== Akap1, A-kinase anchor protein 1, mitochondrial in Mus musculus ==

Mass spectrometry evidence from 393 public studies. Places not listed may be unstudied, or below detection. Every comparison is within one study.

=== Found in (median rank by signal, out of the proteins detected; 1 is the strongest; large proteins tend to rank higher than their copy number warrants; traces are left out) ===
- E0771 cells: #420 of 6000 (1 study)
- full-grown oocytes: #300 of 3200 (2 studies, 280 to 330)
- hepatoma cells: #600 of 8600 (1 study)
- colon epithelium (Mus musculus with Citrobacter rodentium): #610 of 6300 (1 study)
- cancer-associated fibroblasts: #660 of 5500 (1 study)
- diaphragm: #830 of 6100 (1 study)
- germinal vesicle oocytes: #660 of 3800 (2 studies, 650 to 670)
- oocytes: #500 of 2000 (7 studies, 300 to 860)
- adipose tissue: #980 of 6500 (1 study)
- RIL-175 cells: #530 of 1900 (1 study)
- muscle-tendon junction: #790 of 3400 (1 study)
- heart left ventricle: #950 of 4600 (4 studies, 720 to 1200)
- hepatocytes: #1100 of 6600 (3 studies, 1100 to 1800)
- MII oocytes: #1000 of 5200 (3 studies, 420 to 1900)
- right ventricle: #1100 of 4800 (4 studies, 980 to 1400)
- CGR8 cells: #1200 of 6000 (1 study)
- 1-cell embryo: #820 of 2500 (1 study)
- KP-1 cells: #1000 of 3600 (1 study)
- colon epithelial cells: #1200 of 4700 (5 studies, 950 to 1900)
- pluripotent stem cells: #1500 of 7000 (1 study)
- ML-1 cells: #1500 of 7000 (1 study)
- soleus muscle: #1300 of 4800 (5 studies, 510 to 2000)
- left ventricle: #1300 of 4700 (6 studies, 1000 to 1500)
- brown adipose tissue: #1300 of 4600 (9 studies, middle half 930 to 1400)
- heart: #1200 of 4100 (27 studies, middle half 800 to 1600)
- kidney tubules: #1500 of 6100 (2 studies, 1300 to 1700)
- embryonic stem cells: #1400 of 5000 (24 studies, middle half 1200 to 1700)
- morula: #1400 of 4300 (2 studies, 1200 to 1500)
- intestinal epithelial cells: #1800 of 7300 (1 study)
- left atrium: #1500 of 5300 (2 studies, 1500 to 1600)
- KPK cells: #1300 of 3700 (1 study)
- subcutaneous adipose tissue: #2000 of 8700 (1 study)
- blastocyst: #1500 of 4400 (3 studies, 860 to 1600)
- B16-F10 cells: #1900 of 7400 (1 study)
- BV-2 cells: #1700 of 6200 (3 studies, 1300 to 3100)
- right atrium: #1700 of 5500 (2 studies, 1500 to 1800)
- visceral adipose tissue: #2200 of 8700 (1 study)
- gastric epithelial cells: #1500 of 4400 (1 study)
- gonadal white adipocytes: #2000 of 7600 (1 study)
- gastruloids: #1700 of 5000 (1 study)
- metaphase II oocytes: #940 of 1600 (1 study)
- Pfa1 cells: #1500 of 4100 (1 study)
- mini-oocytes: #1900 of 6000 (1 study)
- late 1-cell embryo: #1800 of 5200 (2 studies, 1100 to 2400)
- Neuro-2a cells: #2100 of 6900 (3 studies, 2000 to 2600)
- tendon: #1500 of 3600 (1 study)
- liver: #1800 of 5000 (76 studies, middle half 1600 to 2200)
- skeletal muscle: #1500 of 3700 (8 studies, middle half 1300 to 1800)
- testis: #2200 of 7200 (4 studies, 1900 to 5500)
- 8-cell embryo: #1600 of 3900 (2 studies, 1600 to 1700)
- gonadal adipose tissue: #2100 of 6400 (1 study)
- cardiomyocytes: #2100 of 5800 (2 studies, 810 to 3300)
- cortical neurons: #2100 of 6000 (5 studies, 1700 to 2800)
- large intestine: #2400 of 7300 (1 study)
- intestinal crypts: #1700 of 3800 (2 studies, 1100 to 2400)
- podocytes: #2500 of 7400 (1 study)
- spermatogonia: #2300 of 5900 (2 studies, 2000 to 2500)
- kidney medullary cells: #1900 of 4200 (1 study)
- gastrocnemius muscle: #1800 of 3800 (4 studies, 1300 to 2000)
- kidney: #2400 of 6600 (13 studies, middle half 2100 to 3600)
- fetal liver HSPCs: #1800 of 3800 (1 study)
- MH22a cells: #2400 of 6300 (1 study)
- cortical neurons (Mus musculus with West Nile virus): #2100 of 4800 (1 study)
- muscle stem cells: #2500 of 6900 (1 study)
- hippocampal neurons: #2700 of 8000 (1 study)
- 2-cell embryo: #1400 of 2200 (1 study)
- J774A.1 cells: #2400 of 5900 (1 study)
- small intestine epithelium: #2200 of 4900 (1 study)
- BMA3.1A7 cells: #2300 of 5500 (1 study)
- B16 cells: #2400 of 5600 (1 study)
- primary hepatocytes: #2200 of 4900 (2 studies, 1800 to 2600)
- Y1 cells: #1800 of 3400 (1 study)
- Ba/F3 cells: #2400 of 5700 (1 study)
- embryonic fibroblasts: #2600 of 6400 (18 studies, middle half 2100 to 3100)
- pancreatic cancer cells: #2700 of 7100 (1 study)
- fibroblasts: #2600 of 6400 (2 studies, 1800 to 3400)
- spinal cord neural stem cells: #2400 of 5400 (1 study)
- oocytes and preimplantation embryos: #1700 of 2600 (1 study)
- CD8+ T cells: #2700 of 6800 (8 studies, middle half 2100 to 3600)
- late 2-cell embryo: #2400 of 5200 (2 studies, 1700 to 3200)
- NIH-3T3 cells: #2500 of 5700 (5 studies, 1900 to 2700)
- muscle: #2000 of 3500 (1 study)
- glomerulus: #2900 of 7200 (2 studies, 2200 to 3600)
- spleen: #3200 of 8600 (3 studies, 2900 to 4700)
- CLU177 cells: #2200 of 4100 (1 study)
- cardiac outflow tract: #2800 of 6200 (1 study)
- intestine: #3100 of 7600 (3 studies, 1300 to 3200)
- primary neurons: #3400 of 9200 (1 study)
- LM3 cells: #2700 of 5800 (1 study)
- colon: #3200 of 8200 (4 studies, 2700 to 4100)
- subcutaneous white adipose tissue: #3000 of 7100 (2 studies, 2300 to 3700)
- primary myoblasts: #2300 of 4100 (1 study)
- LLC cells: #2700 of 5500 (1 study)
- blood progenitor cells: #3300 of 8300 (1 study)
- immortalized bone marrow-derived macrophages: #2800 of 5700 (2 studies, 2200 to 3400)
- intestinal organoids: #2700 of 5300 (2 studies, 2300 to 3200)
- ovary: #3100 of 6900 (2 studies, 2700 to 3500)
- NSC-34 cells: #3000 of 6300 (1 study)
- epididymal white adipose tissue: #2900 of 6100 (2 studies, 2200 to 3700)
- retina: #3200 of 7300 (3 studies, 2200 to 3900)
- bEnd.3 cells: #2800 of 5600 (1 study)
- IMG microglial cells: #3300 of 7700 (2 studies, 2900 to 3800)
- small intestine: #3000 of 6000 (2 studies, 1700 to 4300)
- distal colon: #3000 of 6000 (1 study)
- peritoneal macrophages: #3200 of 6800 (1 study)
- jejunum: #3400 of 7600 (2 studies)
- glomeruli: #3900 of 9700 (1 study)
- proximal colon: #3100 of 5900 (1 study)
- RAW264.7 cells: #3200 of 6200 (1 study)
- striatum: #3600 of 7800 (3 studies, 3200 to 3600)
- preCFU-E bone marrow progenitors: #2700 of 4400 (1 study)
- cecum: #2700 of 4200 (1 study)
- tenocytes: #3300 of 6200 (1 study)
- AML12 cells: #3100 of 5600 (2 studies, 2500 to 3700)
- liver endothelial cells: #2700 of 4100 (1 study)
- mIMCD-3 cells: #3000 of 5100 (2 studies, 2700 to 3300)
- thalamus: #4000 of 8800 (1 study)
- ileum: #3300 of 6100 (1 study)
- embryonic cerebral cortex: #3400 of 6200 (2 studies, 3300 to 3500)
- lung fibroblasts: #3700 of 7100 (1 study)
- N9 microglia: #3500 of 6300 (1 study)
- pericytes: #3100 of 5000 (1 study)
- small cell lung cancer cells: #3400 of 5700 (1 study)
- MEF cells: #3200 of 5100 (1 study)
- cerebellum: #3700 of 6900 (3 studies, 1100 to 4600)
- T cells: #3900 of 7400 (1 study)
- liver sinusoidal endothelial cells: #3700 of 6500 (1 study)
- spinal cord stem cell cultures: #4000 of 7700 (1 study)
- cultured hippocampal neurons: #3100 of 4400 (1 study)
- pancreatic cancer organoids: #3300 of 5100 (1 study)
- pancreas: #4000 of 7400 (2 studies, 3700 to 4300)
- round spermatids: #3400 of 5200 (1 study)
- brain: #4100 of 7500 (11 studies, middle half 3100 to 4300)
- neocortex: #3400 of 5100 (1 study)
- neural stem cells: #3800 of 6200 (2 studies, 2200 to 5300)
- aorta: #3300 of 4800 (1 study)
- lymph node T cells: #4000 of 7000 (1 study)
- MutuDC cells: #3900 of 6400 (1 study)
- immortalized macrophages: #3500 of 4900 (1 study)
- Hepa 1-6 cells: #4300 of 7800 (1 study)
- microglia: #4400 of 7800 (2 studies, 3000 to 5700)
- prefrontal cortex: #4000 of 6400 (1 study)
- stomach: #4400 of 7700 (3 studies, 2300 to 4900)
- hippocampus: #4200 of 7000 (8 studies, middle half 3500 to 4400)
- hypothalamus: #4300 of 7100 (2 studies, 4200 to 4400)
- C2C12 cells: #4000 of 6100 (2 studies, 3300 to 4600)
- cytotoxic T cells: #4200 of 6700 (4 studies, 3500 to 4600)
- kidney glomerulus: #4800 of 8800 (1 study)
- bone marrow: #4500 of 7600 (2 studies, 3100 to 5900)
- lung: #4500 of 7700 (6 studies, 3500 to 5900)
- embryo head: #4400 of 7400 (1 study)
- hematopoietic progenitor cells: #4200 of 6600 (1 study)
- cerebral cortex: #4200 of 6600 (5 studies, 2700 to 4400)
- spermatocytes: #4400 of 7000 (1 study)
- γδT17 cells: #4100 of 6100 (1 study)
- cortical astrocytes: #4300 of 6500 (1 study)
- somites: #4900 of 7800 (1 study)
- anterior presomitic mesoderm: #4900 of 7800 (1 study)
- spinal cord: #4700 of 6900 (1 study)
- posterior presomitic mesoderm: #5000 of 7800 (1 study)
- bone marrow-derived macrophages: #5100 of 7800 (1 study)
- Th2 cells: #5000 of 7200 (1 study)
- thymus: #5400 of 8000 (1 study)
- MIN6 cells: #5700 of 8300 (1 study)

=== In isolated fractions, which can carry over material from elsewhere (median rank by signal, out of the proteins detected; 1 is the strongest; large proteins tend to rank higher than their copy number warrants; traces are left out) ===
- embryonic stem cells, nucleus: #750 of 6700 (1 study)
- heart, integral membranes: #320 of 1100 (1 study)
- brown adipose tissue, mitochondria: #650 of 4300 (1 study)
- heart left ventricle, soluble fraction: #900 of 5500 (1 study)
- heart, membranes: #880 of 4900 (1 study)
- brown adipocytes, mitochondria: #910 of 3200 (1 study)
- stem cells, chromatin: #1100 of 4600 (1 study)
- pluripotent stem cells, chromatin: #1200 of 5600 (1 study)
- liver, nuclear extract: #1400 of 6500 (1 study)
- liver, cytoplasm: #1500 of 6600 (1 study)
- C2C12 cells, nucleus: #1600 of 5800 (1 study)
- hippocampus, synaptosomes: #2000 of 8100 (1 study)
- cerebral cortex, synaptosomes: #2200 of 8100 (1 study)

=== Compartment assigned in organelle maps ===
- mitochondrion: cortical neurons, E14TG2a cells

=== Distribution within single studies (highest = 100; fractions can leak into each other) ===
- germinal vesicle oocytes 100, metaphase II oocytes 42, 1-cell embryo 31, blastocyst 21
- right ventricle 100, left ventricle 71, left atrium 43, right atrium 33
- liver 100, kidney 76, brain 27
- muscle-tendon junction 100, skeletal muscle 72, tendon 40
- BV-2 cells 100, cultured microglia 1, microglia 1
- liver 100, kidney 80, brain 37
- heart 100, liver 90, skeletal muscle 76, small intestine 75, down to lung 29

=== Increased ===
- B cells purified from lymph nodes of adult C57BL/6 mice; anti-CD40 + IL-4 (40 h) vs naive: quantified only in CD40 + IL-4 (n=3)
- B cells purified from lymph nodes of adult C57BL/6 mice; anti-IgM + anti-CD40 + IL-4 (40 h) vs naive: quantified only in IgM + CD40 + IL-4 (n=3)
- B cells purified from lymph nodes of adult C57BL/6 mice; anti-IgM + IL-4 (40 h) vs naive: quantified only in IgM + IL-4 (n=3)
- biceps femoris muscle of young mice; voluntary wheel running vs sedentary, female mice at ZT4: 1.9-fold (n=3)
- primary CD4+ T cells from mice transduced with an empty vector; CD3/CD28 activation for 24 h vs non-stimulated, empty vector: 2.6-fold (n=4)
- primary CD4+ T cells from mice transduced with an empty vector; CD3/CD28 activation for 48 h vs non-stimulated, empty vector: 4-fold (n=4)
- CD8+ T cells from wild-type mice; CD3/CD28 stimulation for 48 h vs not stimulated, Foxk1 knockout: 8.2-fold (n=4)
- EpCAM+ colonic epithelial cells sorted from distal colon of C57BL/6 mice; wild-type C. rodentium-attached cells (6 dpi) vs uninfected: 1.5-fold (n=3)
- EpCAM+ colonic epithelial cells sorted from distal colon of C57BL/6 mice; CRM12 C. rodentium-attached cells (6 dpi) vs uninfected: 1.6-fold (n=3)
- 46C mouse embryonic stem cells; 2i + LIF medium vs serum + LIF medium: 1.5-fold (n=2)
- gastrocnemius muscle of adult male mice; COX10 knockout vs wild type: 2-fold (n=3)
- intestinal epithelial cells isolated from the colon of mice; wild-type Citrobacter rodentium infection vs uninfected: 1.7-fold (n=2)
- mitochondria isolated from liver of adult C3H/HeJ mice; DEN-induced tumor vs nontumor tissue of DEN-treated mice: 2.5-fold (n=9)
- mouse MBEC4 brain microvascular endothelial cells; low arginine vs normal arginine medium, both with DMSO: 1.9-fold (n=3)
- mouse MBEC4 brain microvascular endothelial cells; low arginine vs normal arginine medium, both with GCN2iB: 1.9-fold (n=3)
- allograft tumors of mouse melanoma cells grown in C57BL/6 mice; Ndufs4 knockout vs non-targeting control: 1.4-fold (n=4)
- mouse NIH-3T3 fibroblasts; valinomycin vs vehicle: 1.7-fold (n=3)
- oocytes isolated from mouse ovaries; postnatal day 5 vs day 2: 1.9-fold (n=6)
- oocytes isolated from mouse ovaries; postnatal day 15 vs day 10: 8.4-fold (n=6)
- pancreatic islets of female mice; beta-cell Vps41 knockout vs floxed control: 2.1-fold (n=3)
- cultured NG2-positive pericytes from mouse skin; siRNA knockdown vs negative control siRNA: 1.6-fold (n=3)
- sorted male germ cells from mouse testis; round spermatids vs late diplotene spermatocytes: quantified only in Round spermatids (n=3)
- subcutaneous white adipose tissue of male C57BL/6J mice; cold (5 °C) vs thermoneutral (30 °C), 3 weeks: 2.2-fold (n=5)

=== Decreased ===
- secreted proteins in concentrated culture supernatant of mouse 9091 pancreatic cancer cells; trametinib plus nintedanib (3 days) vs untreated: 1.7-fold (n=3)
- splenic follicular B cells from mice, sorted and activated in culture with anti-IgM and IL-4 for 24 h; Myc knockout vs control: quantified only in Control (n=3)
- primary B cells from mouse lymph nodes, activated in culture; rapamycin vs no rapamycin, both with anti-IgM + anti-CD40 + IL-4: quantified only in IgM+CD40+IL-4 (n=3)
- blastocysts from C57BL/6J female x PWK/PhJ male mice, cultured in vitro from 8-cell embryos vs full-grown oocytes of C57BL/6J female mice; blastocyst vs full-grown oocyte: 3.1-fold (n=2)
- brain of C57BL/6J mice; 4 weeks vs 1 week of age: 1.9-fold (n=9)
- CD8 T cells sorted from lymph nodes of P14 TCR-transgenic mice after in vitro peptide stimulation; PD184352 (2 uM) vs no inhibitor, both GP33-stimulated for 24 h: 1.7-fold (n=3)
- primary cortical neurons cultured from E16.5 C57BL/6 mouse embryos; NMDA-induced chemical LTD vs untreated: 1.4-fold (n=4)
- in vitro activated cytotoxic T lymphocytes from mouse, maintained in IL-2; Usp30 knockout vs wild type, IL-2 maintained: 2.2-fold (n=4)
- in vitro activated cytotoxic T lymphocytes from mouse, maintained in IL-2; Usp30 knockout vs wild type, both restimulated with anti-CD3 for 4.5 h: 2-fold (n=4)
- in vitro activated cytotoxic T lymphocytes from mouse, maintained in IL-2; Usp30 knockout vs wild type, both restimulated with anti-CD3 for 4.5 h plus cycloheximide: 2.2-fold (n=4)
- mouse embryonic stem cells (E14TG2a) differentiated towards epiblast-like cells; 48 h of epiblast-like cell induction vs untreated: 1.9-fold (n=4)
- mouse embryonic stem cells (E14TG2a) differentiated towards epiblast-like cells; 72 h of epiblast-like cell induction vs untreated: 2.4-fold (n=4)
- mouse E14Tg2a embryonic stem cells; serum/LIF steady state vs 2iL ground state: 2.4-fold (n=3)
- mouse E14Tg2a embryonic stem cells; epiblast-like stem cells (72 h) vs 2iL ground state: 1.6-fold (n=3)
- mouse E14Tg2a embryonic stem cells; 2iL to serum/LIF for 7 days vs 2iL: 1.6-fold (n=3)
- mouse E14Tg2a embryonic stem cells; CHIR99021 only (PD0325901 withdrawn) for 1 day vs 2iL: 1.7-fold (n=3)
- epiblast-like cells differentiated for 48 h from mouse J1 embryonic stem cells vs naive mouse J1 embryonic stem cells cultured in 2i/LIF; epiblast-like cells (48 h differentiation) vs naive embryonic stem cells, both wild type: 1.7-fold (n=3)
- mouse embryonic stem cell-derived gastruloids; 72 h vs 0 h: 1.7-fold (n=3)
- mouse embryonic stem cell-derived gastruloids; 96 h vs 0 h: 2-fold (n=3)
- mouse embryonic stem cell-derived gastruloids; 120 h vs 0 h: 2-fold (n=3)
- medium conditioned for 24 h by gonadal white adipose tissue adipocytes from high-fat-diet-fed mice; medium from Atg7 knockout adipocytes vs medium from wild type adipocytes, both on high-fat diet: 2-fold (n=4)
- mouse oocytes and preimplantation embryos; late 2-cell embryo vs late 1-cell embryo: 1.6-fold (n=3)
- liver of BALB/c nude mice; SEKI melanoma xenograft cachexia vs tumour-free controls, males: 1.5-fold (n=2)
- mouse macrophages in culture; Neisseria OMVs (50 µg/mL, 24 h) vs PBS: 1.6-fold (n=3)
- oocyte-like cells (mini-oocytes) induced in culture from mouse embryonic stem cells vs fully grown oocytes collected from ovaries of mice; 4F mini-oocytes (day 21) vs in vivo fully grown oocytes: 11-fold (n=3)
- oocyte-like cells (mini-oocytes) induced in culture from mouse embryonic stem cells vs fully grown oocytes collected from ovaries of mice; 8F mini-oocytes (day 21) vs in vivo fully grown oocytes: 9.9-fold (n=3)
- right ventricle of mice; Pkp2 conditional knockout vs control: 1.5-fold (n=5)
- spleen of C57BL/6J mice; 4 weeks vs 1 week of age: 1.7-fold (n=10)
- spleen of C57BL/6J mice; 8 weeks vs 4 weeks of age: 1.6-fold (n=10)
- testes of adult mice; Mov10l1 conditional knockout vs littermate control: 4.3-fold (n=5)
- testis of six-week-old male C57 mice; NHWD870 (4 mg/kg, 3 weeks) vs untreated: 1.6-fold (n=3)

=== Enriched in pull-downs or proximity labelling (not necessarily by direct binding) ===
- anti-GR ChIP pull-downs from mouse embryonic fibroblasts; anti-GR pull-down vs IgG pull-down, in wild-type cells: quantified only in wild-type GR (n=3)
- anti-FLAG pull-downs from Eif4a2-knockout mouse embryonic stem cells; FLAG-Eif4a2 isoform 1 pull-down vs empty FLAG vector: 19-fold (n=3)
- anti-mAID pull-downs from nuclear extracts of mouse embryonic stem cells with endogenous BRD2-mAID-V5; BRD2 (anti-mAID) pull-down vs IgG control: quantified only in BRD2 pull-down (n=3)
- co-immunoprecipitations from mouse N2A cells expressing HA-tagged human SFPQ variants or empty vector; wild-type SFPQ pull-down vs empty vector: 3.5-fold (n=4)
- co-immunoprecipitations from mouse N2A cells expressing HA-tagged human SFPQ variants or empty vector; altSFPQ pull-down vs empty vector: 3.6-fold (n=4)
- co-immunoprecipitations from mouse N2A cells expressing HA-tagged human SFPQ variants or empty vector; NLS-truncated SFPQ pull-down vs empty vector: 3.4-fold (n=4)

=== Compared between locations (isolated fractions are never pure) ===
- Mus musculus; distal vs proximal colon epithelium: quantified only in proximal colon (n=4)
- FACS-sorted cells from mouse embryonic stem cell-derived gastruloids; BFP-positive vs reporter-negative cells: 1.6-fold higher (n=3)
- FACS-sorted cells from mouse embryonic stem cell-derived gastruloids; RFP-positive vs reporter-negative cells: 1.6-fold lower (n=3)
- Mus musculus; kidney vs brain: 2.8-fold higher (n=2)
- Mus musculus; kidney vs brain: 2.1-fold higher (n=2)
- Mus musculus nuclear extract; kidney vs liver, ZT4: 3.8-fold lower (n=3)
- Mus musculus nuclear extract; kidney vs liver, ZT7: 1.6-fold lower (n=3)
- Mus musculus nuclear extract; kidney vs liver, ZT10: 3.2-fold lower (n=3)
- heart tissue of mice; left atrium vs left ventricle: 1.6-fold lower (n=3)
- Mus musculus; liver vs brain: 3.8-fold higher (n=2)
- Mus musculus; liver vs brain: 2.7-fold higher (n=2)
- Mus musculus nuclear extract; lung vs liver, ZT7: 5.4-fold lower (n=3)
- Mus musculus nuclear extract; lung vs liver, ZT10: 6.3-fold lower (n=3)
- Mus musculus; preCFU-E vs preMegE, both wild type: 2-fold higher (n=3)
- heart tissue of mice; right atrium vs right ventricle: 2.9-fold lower (n=3)
- soleus muscle of mice, dissected into parts; tendon vs muscle-tendon junction: 2.6-fold lower (n=4)

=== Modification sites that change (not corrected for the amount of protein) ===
- S101 phosphorylation (O08715): mouse 3T3-L1 adipocytes differentiated in culture; chronic insulin vs untreated, both insulin-stimulated: 1.6-fold lower (n=4)
- S101 phosphorylation (O08715): mouse Ba/F3 pro-B cells expressing JAK2; EPO vs untreated, wild-type JAK2: 1.5-fold higher (n=4)
- S101 phosphorylation (O08715): mouse Ba/F3 pro-B cells expressing JAK2; ruxolitinib and EPO vs EPO alone, wild-type JAK2: 2-fold lower (n=4)
- S101 phosphorylation (O08715): Erk1-knockout, Erk2-null mouse embryonic stem cells expressing analogue-sensitive Erk2 Q103A and inducible cRAF-ErT2; 4OHT induction of cRAF-ErT2 (2 h) vs non-induced, both with DMSO: 2.5-fold higher (n=3)
- S101 phosphorylation (O08715): Erk1-knockout, Erk2-null mouse embryonic stem cells expressing analogue-sensitive Erk2 Q103A and inducible cRAF-ErT2; 1-NM-PP1 vs DMSO pretreatment, both with 4OHT induction: 1.6-fold lower (n=3)
- S101 phosphorylation (O08715): liver of mice; long-acting glucagon analogue vs vehicle, chow diet: 1.5-fold higher (n=4)
- S103 phosphorylation (O08715): mouse 3T3-L1 adipocytes differentiated in culture; antimycin A vs untreated, both insulin-stimulated: 5.2-fold higher (n=4)
- S103 phosphorylation (O08715): mouse 3T3-L1 adipocytes differentiated in culture; antimycin A vs untreated, both unstimulated: 4.4-fold higher (n=4)
- S103 phosphorylation (O08715): mouse Ba/F3 pro-B cells expressing JAK2; ruxolitinib and EPO vs EPO alone, wild-type JAK2: 1.6-fold higher (n=4)
- S103 phosphorylation (O08715): mouse Ba/F3 cells expressing FLT3-ITD with the insertion in the juxtamembrane domain; quizartinib (24 h) vs untreated: 1.8-fold lower (n=4)
- S103 phosphorylation (O08715): ULK1/ULK2 double knockout mouse embryonic fibroblasts; HBSS starvation (1 h) vs fed DMEM, in ULK1-re-expressing cells: 4.1-fold lower (n=5)
- S103 phosphorylation (O08715): mouse embryonic stem cells (E14TG2a) differentiated towards epiblast-like cells; 5 min of epiblast-like cell induction vs untreated: 3.6-fold lower (n=4)
- S103 phosphorylation (O08715): mouse embryonic stem cells (E14TG2a) differentiated towards epiblast-like cells; 72 h of epiblast-like cell induction vs untreated: 3.6-fold lower (n=4)
- S103 phosphorylation (O08715): Erk1-knockout, Erk2-null mouse embryonic stem cells expressing analogue-sensitive Erk2 Q103A and inducible cRAF-ErT2; 4OHT induction of cRAF-ErT2 (2 h) vs non-induced, both with DMSO: 1.4-fold lower (n=3)
- S103 phosphorylation (UID10100): mouse IB10 embryonic stem cells; 1 Gy X-rays vs unirradiated, 5 min after irradiation: 1.9-fold lower (n=6)
- S103 phosphorylation (O08715): mouse NIH3T3 cell clones stably expressing human Erk1; day 3 vs day 1 after plating, Erk1 R84H: 2-fold lower (n=3)
- S104 phosphorylation (O08715): Erk1-knockout, Erk2-null mouse embryonic stem cells expressing analogue-sensitive Erk2 Q103A and inducible cRAF-ErT2; 4OHT induction of cRAF-ErT2 (2 h) vs non-induced, both with DMSO: 1.5-fold lower (n=3)
- S104 phosphorylation (O08715): Erk1-knockout, Erk2-null mouse embryonic stem cells expressing analogue-sensitive Erk2 Q103A and inducible cRAF-ErT2; 1-NM-PP1 vs DMSO pretreatment, both with 4OHT induction: 1.5-fold higher (n=3)
- S104 phosphorylation (O08715): liver of adult male fasted mice with inducible hepatocyte-specific Lkb1 deletion or Cre-negative Lkb1 flox littermate controls; hepatocyte Lkb1 knockout vs wild type, fasted: quantified only in WT fasted (n=4)
- S138 phosphorylation (O08715): ULK1/ULK2 double knockout mouse embryonic fibroblasts; HBSS starvation (1 h) vs fed DMEM, in ULK1-re-expressing cells: 1.6-fold lower (n=5)
- S138 phosphorylation (O08715): ULK1/ULK2 double knockout mouse embryonic fibroblasts; human ULK1 re-expression vs vector control, both starved in HBSS: 6-fold higher (n=5)
- S259 phosphorylation (O08715): ULK1/ULK2 double knockout mouse embryonic fibroblasts; human ULK1 re-expression vs vector control, both starved in HBSS: 9.4-fold higher (n=5)
- S286 phosphorylation (O08715): ULK1/ULK2 double knockout mouse embryonic fibroblasts; human ULK1 re-expression vs vector control, both starved in HBSS: 2.3-fold higher (n=5)
- S378 phosphorylation (O08715): mouse embryonic stem cells (E14TG2a) differentiated towards epiblast-like cells; 72 h of epiblast-like cell induction vs untreated: quantified only in 0 min (n=4)
- S428 phosphorylation (O08715): mouse 3T3-L1 adipocytes differentiated in culture; chronic insulin vs untreated, both insulin-stimulated: 3.3-fold lower (n=4)
- S428 phosphorylation (O08715): mouse 3T3-L1 adipocytes differentiated in culture; TNF vs untreated, both insulin-stimulated: 1.6-fold lower (n=4)
- S428 phosphorylation (O08715): mouse 3T3-L1 adipocytes differentiated in culture; dexamethasone vs untreated, both unstimulated: 2.6-fold lower (n=4)
- S428 phosphorylation (O08715): mouse 3T3-L1 adipocytes differentiated in culture; TNF vs untreated, both unstimulated: 1.8-fold lower (n=4)
- S428 phosphorylation (O08715): ULK1/ULK2 double knockout mouse embryonic fibroblasts; HBSS starvation (1 h) vs fed DMEM, in ULK1-re-expressing cells: 1.6-fold higher (n=5)
- S428 phosphorylation (O08715): liver of mice; long-acting glucagon analogue vs vehicle, chow diet: 3-fold higher (n=4)
- T423 phosphorylation (O08715): mouse 3T3-L1 adipocytes differentiated in culture; chronic insulin vs untreated, both insulin-stimulated: 2.8-fold lower (n=4)
- T423 phosphorylation (O08715): mouse 3T3-L1 adipocytes differentiated in culture; dexamethasone vs untreated, both insulin-stimulated: 2.7-fold lower (n=4)
- T423 phosphorylation (O08715): mouse 3T3-L1 adipocytes differentiated in culture; dexamethasone vs untreated, both unstimulated: 2.5-fold lower (n=4)